Title: fecA Fe(3+) dicitrate transport protein FecA in Escherichia coli

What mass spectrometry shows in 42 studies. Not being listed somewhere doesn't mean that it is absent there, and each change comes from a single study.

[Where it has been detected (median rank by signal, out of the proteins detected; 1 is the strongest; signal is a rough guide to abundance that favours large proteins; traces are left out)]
- cultured cells (Escherichia coli with Escherichia virus T7)	rank 210 of 2700 (1 study)
- cultured cells	rank 670 of 2000 (30 studies, middle half 360 to 960)
- biofilm	rank 1200 of 2100 (2 studies, 860 to 1600)

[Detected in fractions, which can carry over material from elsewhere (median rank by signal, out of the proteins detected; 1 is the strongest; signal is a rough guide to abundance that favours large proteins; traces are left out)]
- cultured cells, membrane vesicles	rank 12 of 1500 (1 study)
- cultured cells, membrane vesicles, gradient fraction 8	rank 14 of 2000 (1 study)
- cultured cells, membrane vesicles, gradient fraction 10	rank 11 of 1100 (1 study)
- cultured cells, membrane vesicles, gradient fraction 11	rank 17 of 1900 (1 study)
- cultured cells, membrane vesicles, gradient fraction 7	rank 19 of 2000 (1 study)
- cultured cells, membranes	rank 41 of 2000 (1 study)
- cultured cells, membrane vesicles, gradient fraction 6	rank 41 of 2000 (1 study)
- cultured cells, Tris/SDS-soluble fraction	rank 51 of 650 (1 study)
- cultured cells, membrane vesicles, gradient fraction 5	rank 95 of 2000 (1 study)
- cultured cells, extracellular vesicles	rank 79 of 660 (2 studies, 77 to 81)
- cultured cells, outer membrane	rank 67 of 400 (1 study)
- cultured cells, membrane vesicles, gradient fraction 4	rank 150 of 2000 (1 study)
- cultured cells, insoluble fraction	rank 250 of 1900 (1 study)

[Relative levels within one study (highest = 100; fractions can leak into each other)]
- fractions of cultured cells: membrane vesicles 100, membrane vesicles, gradient fraction 10 95, membrane vesicles, gradient fraction 8 88, membrane vesicles, gradient fraction 11 66, down to membrane vesicles, gradient fraction 2 10
- fractions of cultured cells: Tris/SDS-soluble fraction 100, Tris/Triton X-100-soluble fraction 17

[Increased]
- periplasmic hGH production (Hbp signal peptide) vs empty vector [Escherichia coli W3110 Δrha cells carrying a rhamnose-inducible expression vector, grown in LB]: 2.5× (n=3)
- periplasmic hGH production (OmpA signal peptide) vs empty vector [Escherichia coli W3110 Δrha cells carrying a rhamnose-inducible expression vector, grown in LB]: 2.2× (n=3)
- fur deletion vs wild type, anaerobic growth [Escherichia coli K-12 MG1655 cells grown in MOPS glucose minimal medium]: 510× (n=3)
- fur ryhB double deletion vs wild type, anaerobic growth [Escherichia coli K-12 MG1655 cells grown in MOPS glucose minimal medium]: 940× (n=3)
- fur deletion vs wild type, aerobic growth [Escherichia coli K-12 MG1655 cells grown in MOPS glucose minimal medium]: 110× (n=3)
- fur ryhB double deletion vs wild type, aerobic growth [Escherichia coli K-12 MG1655 cells grown in MOPS glucose minimal medium]: 320× (n=3)
- 90 min outgrowth vs stationary phase (0 min) [Escherichia coli K-12 cells growing in LB]: 8.6× (n=2)
- early stationary phase vs exponential phase [Escherichia coli K-12 DH5α cells grown in M9LB medium]: 1.5× (n=3)
- hfq deletion vs wild type [Escherichia coli K-12 MG1655 cells grown in Gutnick minimal medium and nitrogen-starved for 24 h]: 1.6× (n=3)
- lon E240K suppressor vs rnpA49 parent, both at 30 C [Escherichia coli K-12 MG1655 cultures]: 1.6× (n=2)
- 5x rnpA49 amplification vs rnpA49 parent, both at 30 C [Escherichia coli K-12 MG1655 cultures]: 1.3× (n=2)
- corramycin (0.125x MIC) vs DMSO [Escherichia coli ATCC 25922 cells grown in LB to early stationary phase]: 1.6× (n=4)

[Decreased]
- L31 deletion vs wild type [Escherichia coli K-12 MG1655 cells]: 3× (n=3)
- CP4-57 prophage deletion vs wild type, mid-log in LB [Escherichia coli BW25113 cultures]: 1.8× (n=3)
- ssrA deletion vs wild type, mid-log in LB [Escherichia coli BW25113 cultures]: 2× (n=3)
- CP4-57 prophage deletion vs wild type, both with pMW118 vector [Escherichia coli BW25113 cultures carrying the pMW118 vector]: 2.4× (n=3)
- ssrA deletion vs wild type, both with pMW118 vector [Escherichia coli BW25113 cultures carrying the pMW118 vector]: 2.6× (n=3); this study has 2 more such comparisons
- editing-deficient IleRS vs wild-type IleRS, both with clpB deletion and valine added [Escherichia coli K-12 cells]: 2.5× (n=4)
- valine added vs no addition, editing-deficient IleRS [Escherichia coli K-12 cells]: 2.1× (n=4)
- norvaline added vs no addition, editing-deficient IleRS [Escherichia coli K-12 cells]: 2.2× (n=4)
- nitroxoline-resistant mutant M1 vs wild type [Escherichia coli ATCC 25922 grown to early stationary phase in Mueller-Hinton broth]: 1.9× (n=4)
- nitroxoline-resistant mutant M7 vs wild type [Escherichia coli ATCC 25922 grown to early stationary phase in Mueller-Hinton broth]: 2.1× (n=4)
- nitroxoline-resistant mutant M10 vs wild type [Escherichia coli ATCC 25922 grown to early stationary phase in Mueller-Hinton broth]: 3.9× (n=4)
- stationary phase (22 h) vs exponential phase (3 h) [Escherichia coli BLR(DE3) cells grown in Luria Bertani broth]: 4.8× (n=5)
- tolC ybjP double deletion vs wild type, exponential phase [Escherichia coli BW25113 cells grown in Mueller Hinton broth, exponential phase]: 1.6× (n=3)
- tolC ybjP double deletion vs wild type, stationary phase [Escherichia coli BW25113 cells grown in Mueller Hinton broth, stationary phase]: 2.3× (n=3)

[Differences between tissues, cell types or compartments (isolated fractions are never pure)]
- Tris/Triton X-100-soluble fraction vs Tris-soluble fraction [Escherichia coli K-12 MG1655 cells grown in LB to early stationary phase]: quantified only in Triton-soluble (n=3)
- Tris/SDS-soluble fraction vs Tris-soluble fraction [Escherichia coli K-12 MG1655 cells grown in LB to early stationary phase]: quantified only in SDS-soluble (n=3)